**Mus musculus Myotrophin (Mtpn) (entries 1 to 218 of 437)**

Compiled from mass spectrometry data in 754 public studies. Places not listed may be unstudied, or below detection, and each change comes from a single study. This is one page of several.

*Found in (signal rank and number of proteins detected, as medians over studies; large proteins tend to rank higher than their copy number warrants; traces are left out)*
- Hoxb8-derived macrophages — no. 76 of 5100 (2 studies, 68 to 84)
- calvarial osteoblasts — no. 93 of 4800 (1 study)
- mini-oocytes — no. 160 of 6000 (1 study)
- mast cells — no. 190 of 6600 (1 study)
- renal proximal tubule cells — no. 120 of 2000 (1 study)
- small cell lung cancer cells — no. 210 of 5700 (1 study)
- monocytic MDSCs — no. 140 of 1900 (1 study)
- Hepa 1-6 cells — no. 250 of 6100 (2 studies, 240 to 270)
- gonadal white adipocytes — no. 300 of 7600 (1 study)
- peritoneal macrophages — no. 290 of 6800 (1 study)
- activated splenocytes — no. 270 of 5000 (1 study)
- lens fiber cells — no. 210 of 2300 (1 study)
- 3T3-L1 adipocytes — no. 230 of 3000 (1 study)
- cortico-hippocampal neurons — no. 270 of 3800 (1 study)
- kidney abscess (Mus musculus with Staphylococcus aureus) — no. 200 of 2100 (1 study)
- macrophages — no. 330 of 5500 (2 studies, 220 to 450)
- dentate gyrus granule cell layer — no. 280 of 3700 (1 study)
- activated T cells — no. 220 of 2300 (1 study)
- E0771 cells — no. 370 of 6000 (1 study)
- pericytes — no. 340 of 5000 (1 study)
- bone marrow-derived macrophages (Mus musculus with Mycobacterium avium) — no. 220 of 2100 (1 study)
- cortex — no. 250 of 2500 (5 studies, 160 to 670)
- splenic red pulp macrophages — no. 400 of 6400 (1 study)
- immortalized bone marrow-derived macrophages — no. 330 of 4400 (5 studies, 84 to 3100)
- pancreatic cancer cells — no. 420 of 7100 (1 study)
- frontal cortex — no. 330 of 4200 (3 studies, 190 to 650)
- hematopoietic progenitor cells — no. 440 of 6600 (1 study)
- AML cells — no. 440 of 5600 (1 study)
- MutuDC cells — no. 470 of 6400 (1 study)
- blood progenitor cells — no. 560 of 8300 (1 study)
- abscess interface (Mus musculus with Staphylococcus aureus) — no. 290 of 2200 (1 study)
- Hoxb8-derived neutrophils — no. 400 of 3900 (1 study)
- hippocampal CA pyramidal cell layer — no. 390 of 3800 (1 study)
- hypothalamus — no. 390 of 3600 (10 studies, middle half 310 to 670)
- astrocytes — no. 540 of 6800 (2 studies, 390 to 690)
- Paneth cells (Mus musculus with Salmonella enterica) — no. 440 of 4600 (1 study)
- cochlea — no. 250 of 1300 (1 study)
- striatum — no. 480 of 4700 (9 studies, middle half 400 to 510)
- peritoneal mast cells — no. 490 of 4700 (1 study)
- thymus — no. 640 of 7800 (3 studies, 470 to 1800)
- Hoxb8 progenitor cells — no. 500 of 4800 (1 study)
- embryonic cerebral cortex — no. 570 of 6200 (2 studies, 230 to 910)
- Paneth cells — no. 490 of 4600 (1 study)
- neocortex — no. 520 of 5100 (1 study)
- C2C12 myoblasts — no. 300 of 1700 (1 study)
- pre-B cells — no. 400 of 3000 (2 studies, 140 to 670)
- bone marrow-derived dendritic cells — no. 400 of 2900 (2 studies, 220 to 570)
- alveolar macrophages — no. 480 of 4000 (1 study)
- IMG microglial cells — no. 670 of 7700 (2 studies, 440 to 900)
- cerebral cortex — no. 550 of 5000 (13 studies, middle half 410 to 730)
- peritoneal exudate cells — no. 540 of 4700 (1 study)
- Renca cells — no. 240 of 920 (1 study)
- forearm bone — no. 640 of 6400 (1 study)
- cortical cultures (Mus musculus with Human alphaherpesvirus 1) — no. 520 of 4100 (1 study)
- NCU10K cells — no. 490 of 3600 (1 study)
- CD4+ T cells — no. 650 of 5900 (8 studies, middle half 310 to 1100)
- spleen T cells — no. 490 of 3300 (1 study)
- prostate — no. 470 of 3100 (2 studies, 460 to 480)
- GT1-7 cells — no. 520 of 3700 (1 study)
- hippocampus — no. 560 of 4300 (38 studies, middle half 380 to 1100)
- CD8+ T cells — no. 690 of 6500 (15 studies, middle half 570 to 2000)
- lung adenocarcinoma cells — no. 640 of 5500 (1 study)
- pelvis — no. 670 of 6100 (1 study)
- fetal liver HSPCs — no. 530 of 3800 (1 study)
- spinal cord stem cell cultures — no. 760 of 7700 (1 study)
- bEnd.3 cells — no. 650 of 5300 (2 studies, 640 to 650)
- liver-recruited macrophages — no. 600 of 4600 (1 study)
- hepatoma cells — no. 840 of 8600 (1 study)
- LSK hematopoietic stem and progenitor cells — no. 350 of 1500 (1 study)
- spinal cord macrophages — no. 850 of 8400 (1 study)
- round spermatids — no. 730 of 6100 (2 studies, 320 to 1100)
- cortical neurons — no. 660 of 4900 (9 studies, middle half 530 to 830)
- blood basophils — no. 570 of 3700 (1 study)
- bone marrow — no. 630 of 4400 (4 studies, 290 to 2900)
- epididymal white adipose tissue — no. 660 of 4800 (5 studies, 110 to 1500)
- myeloid-derived suppressor cells — no. 180 of 340 (1 study)
- lung fibroblasts — no. 810 of 7100 (1 study)
- cortical GFP-negative cells — no. 610 of 3900 (2 studies, 440 to 780)
- seminal vesicle — no. 230 of 560 (1 study)
- sciatic nerve — no. 720 of 5500 (6 studies, 350 to 2300)
- γδT17 cells — no. 770 of 6100 (1 study)
- Ba/F3 cells — no. 690 of 4900 (3 studies, 510 to 910)
- cerebellum — no. 670 of 4500 (10 studies, middle half 570 to 1400)
- iKras PDAC cells — no. 710 of 5100 (1 study)
- cecum — no. 650 of 4200 (1 study)
- synovial fluid — no. 450 of 2000 (1 study)
- muscle stem cells — no. 790 of 5900 (2 studies, 710 to 870)
- brain — no. 730 of 5000 (43 studies, middle half 440 to 1200)
- peripheral nerve — no. 560 of 2900 (1 study)
- intestine — no. 810 of 6000 (4 studies, 460 to 1100)
- forebrain — no. 710 of 4700 (2 studies, 280 to 1200)
- ovary — no. 870 of 6900 (2 studies, 370 to 1400)
- microglia — no. 810 of 6000 (9 studies, middle half 320 to 980)
- motor cortex — no. 480 of 2100 (1 study)
- middle cerebral artery — no. 350 of 1100 (1 study)
- bone marrow-derived dendritic cells (Mus musculus with Murine coronavirus) — no. 540 of 2600 (1 study)
- pluripotent stem cells — no. 900 of 7000 (1 study)
- spleen — no. 840 of 6100 (13 studies, middle half 470 to 1100)
- femur — no. 660 of 3700 (2 studies, 570 to 760)
- oocytes and preimplantation embryos — no. 560 of 2600 (1 study)
- RAW264.7 cells (Mus musculus with Streptococcus suis) — no. 580 of 2800 (1 study)
- full-grown oocytes — no. 620 of 3200 (2 studies, 360 to 890)
- corpus callosum — no. 790 of 5100 (2 studies, 210 to 1400)
- 2-cell embryo — no. 480 of 1800 (2 studies, 460 to 500)
- muscle-tendon junction — no. 660 of 3400 (1 study)
- aorta — no. 600 of 2800 (6 studies, 320 to 1700)
- 8-cell embryo — no. 500 of 1900 (4 studies, 360 to 3200)
- BV-2 cells — no. 890 of 6000 (5 studies, 180 to 1700)
- preosteoclasts — no. 860 of 5600 (1 study)
- stomach — no. 1000 of 7700 (3 studies, 1000 to 1600)
- inhibitory forebrain neurons — no. 710 of 3800 (1 study)
- Pfa1 cells — no. 750 of 4100 (1 study)
- B16-F10 cells — no. 1000 of 7400 (1 study)
- neural stem cells — no. 750 of 4000 (3 studies, 520 to 3900)
- cortical cultures — no. 620 of 2700 (2 studies, 570 to 660)
- pancreatic cancer organoids — no. 850 of 5100 (1 study)
- bone marrow monocytes — no. 760 of 4100 (1 study)
- Hoxb8-FL cells — no. 620 of 2600 (1 study)
- thalamus — no. 880 of 5200 (2 studies, 620 to 1100)
- natural killer cells — no. 830 of 4600 (2 studies, 740 to 910)
- prefrontal cortex — no. 920 of 5600 (4 studies, 630 to 1900)
- circle of Willis — no. 780 of 4000 (1 study)
- embryonic fibroblasts — no. 890 of 5100 (24 studies, middle half 670 to 1700)
- kidney cortex — no. 520 of 1700 (2 studies, 350 to 690)
- hippocampal neurons — no. 1100 of 7300 (2 studies, 790 to 1300)
- 1-cell embryo — no. 560 of 2000 (2 studies, 500 to 630)
- cultured hippocampal neurons — no. 830 of 4400 (1 study)
- spermatocytes — no. 1100 of 7000 (1 study)
- LM3 cells — no. 960 of 5800 (1 study)
- AML12 cells — no. 810 of 4100 (3 studies, 390 to 1500)
- saliva — no. 670 of 2700 (1 study)
- colonic mucus — no. 500 of 1500 (1 study)
- NIH-3T3 cells — no. 840 of 4300 (9 studies, middle half 640 to 1400)
- small intestine — no. 1000 of 6000 (2 studies, 520 to 1500)
- caudate putamen — no. 500 of 1500 (1 study)
- osteoclasts — no. 760 of 3400 (1 study)
- oocytes — no. 710 of 3000 (4 studies, 190 to 1400)
- granulosa cells — no. 740 of 3200 (1 study)
- preMegE bone marrow progenitors — no. 850 of 4200 (1 study)
- testis — no. 940 of 5100 (8 studies, middle half 810 to 1200)
- retina — no. 880 of 4400 (11 studies, middle half 760 to 1000)
- splenic CD4+ T cells — no. 550 of 1700 (1 study)
- dorsal root ganglion — no. 1200 of 7900 (3 studies, 1000 to 1600)
- adipose tissue — no. 1100 of 6500 (1 study)
- CT26 cells — no. 620 of 2100 (1 study)
- calvaria — no. 900 of 4600 (1 study)
- bone marrow pro/pre-B cells — no. 870 of 4200 (1 study)
- preCFU-E bone marrow progenitors — no. 900 of 4400 (1 study)
- 4-cell embryo — no. 560 of 1700 (4 studies, 450 to 2600)
- RIL-175 cells — no. 620 of 1900 (1 study)
- cytotoxic T cells — no. 1100 of 6600 (5 studies, 470 to 2800)
- nucleus accumbens — no. 590 of 1700 (4 studies, 550 to 990)
- C2C12 myotubes — no. 880 of 3800 (3 studies, 520 to 2200)
- somites — no. 1200 of 7500 (1 study)
- naive CD4+ T cells — no. 800 of 3100 (1 study)
- glomerulus — no. 1100 of 6100 (5 studies, 590 to 1600)
- brain endothelial cells — no. 950 of 4300 (5 studies, 650 to 1300)
- reprogrammed hepatocytes — no. 900 of 3800 (1 study)
- MH22a cells — no. 1200 of 6300 (1 study)
- pancreatic islets — no. 1100 of 5500 (5 studies, 740 to 1200)
- neural retina — no. 1200 of 6200 (2 studies, 1000 to 1300)
- pancreatic epithelial cells — no. 1100 of 5400 (1 study)
- bone marrow-derived macrophages — no. 880 of 3600 (13 studies, middle half 540 to 1200)
- tendon — no. 900 of 3600 (1 study)
- skin fibroblasts — no. 1100 of 5400 (1 study)
- small mesenteric artery — no. 490 of 1100 (1 study)
- neural progenitor cells — no. 1000 of 4600 (2 studies, 620 to 1500)
- retinal progenitor cells — no. 1100 of 4700 (1 study)
- right ventricle — no. 1100 of 4900 (3 studies, 1100 to 1500)
- brain interstitial fluid — no. 350 of 510 (1 study)
- pancreatic ductal adenocarcinoma xenograft (Homo sapiens with Mus musculus) — no. 830 of 2800 (1 study)
- embryo head — no. 1300 of 7400 (1 study)
- morula — no. 780 of 2400 (4 studies, 190 to 2800)
- BMA3.1A7 cells — no. 1200 of 5500 (1 study)
- suprachiasmatic nucleus — no. 620 of 1500 (1 study)
- Y1 cells — no. 930 of 3400 (1 study)
- mixed forebrain culture — no. 920 of 3300 (1 study)
- dentate gyrus — no. 1100 of 4700 (1 study)
- rectus femoris muscle — no. 840 of 2700 (1 study)
- neuroblastoma tumor — no. 1500 of 8200 (2 studies, 230 to 2700)
- anterior presomitic mesoderm — no. 1400 of 7500 (1 study)
- cortical astrocytes — no. 1000 of 3900 (2 studies, 540 to 1500)
- cortical neurons (Mus musculus with West Nile virus) — no. 1100 of 4800 (1 study)
- ileum — no. 1000 of 3800 (2 studies, 520 to 1500)
- ventral mesencephalon — no. 630 of 1500 (1 study)
- lung — no. 1200 of 5700 (19 studies, middle half 890 to 1400)
- medial forebrain bundle — no. 640 of 1500 (1 study)
- germinal vesicle oocytes — no. 660 of 1600 (1 study)
- blastocyst — no. 1100 of 4200 (5 studies, 760 to 3800)
- mammary tumor cells — no. 890 of 2800 (2 studies, 230 to 1500)
- T-cell blasts — no. 1100 of 4100 (1 study)
- primary myoblasts — no. 1200 of 5000 (2 studies, 670 to 1700)
- lens — no. 940 of 3100 (2 studies, 620 to 1300)
- intestinal organoids — no. 1200 of 4600 (3 studies, 1100 to 1400)
- colon — no. 980 of 3300 (12 studies, middle half 790 to 1400)
- soleus muscle — no. 900 of 2700 (3 studies, 740 to 1100)
- jejunum — no. 1300 of 5400 (3 studies, 430 to 1700)
- kidney medullary cells — no. 1100 of 4200 (1 study)
- blood plasma — no. 770 of 1900 (2 studies, 590 to 950)
- posterior presomitic mesoderm — no. 1500 of 7400 (1 study)
- lung tumor — no. 1200 of 5000 (2 studies, 1000 to 1500)
- skeletal muscle — no. 1100 of 3700 (10 studies, middle half 940 to 1600)
- fibroblasts — no. 1400 of 6400 (2 studies, 1200 to 1600)
- back skin — no. 1100 of 3600 (1 study)
- skin — no. 930 of 2700 (3 studies, 710 to 1000)
- liver — no. 1200 of 4600 (86 studies, middle half 860 to 1600)
- spinal cord — no. 1000 of 3400 (4 studies, 540 to 3400)
- intestinal epithelial cells — no. 1500 of 7300 (1 study)
- head — no. 1400 of 5800 (1 study)
- olfactory bulb — no. 1300 of 5200 (2 studies, 460 to 2100)
- kidney — no. 1300 of 5100 (24 studies, middle half 1100 to 1700)
- heart left ventricle — no. 1200 of 4200 (3 studies, 630 to 1700)
- left ventricle — no. 1300 of 4900 (4 studies, 1100 to 1500)
- distal colon — no. 1400 of 6000 (1 study)
- bone marrow neutrophils — no. 1200 of 4000 (3 studies, 340 to 2300)
- large intestine — no. 1600 of 7300 (1 study)
- RAW264.7 cells — no. 1200 of 3800 (6 studies, 590 to 3300)
- metaphase II oocytes — no. 760 of 1600 (1 study)